# Lmnb2 (Lamin-B2 isoform X1) in Mesocricetus auratus

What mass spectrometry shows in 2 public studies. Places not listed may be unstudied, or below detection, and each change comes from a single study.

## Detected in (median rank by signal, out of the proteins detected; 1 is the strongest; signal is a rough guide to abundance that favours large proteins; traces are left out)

* BHK-21 cells; #540 of 7000 (1 study)
* inferior colliculus; #1400 of 5000 (1 study)

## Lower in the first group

* 4 °C cold exposure vs 37 °C, in hamster BHK-21 fibroblast cells: 1.5-fold (n=4)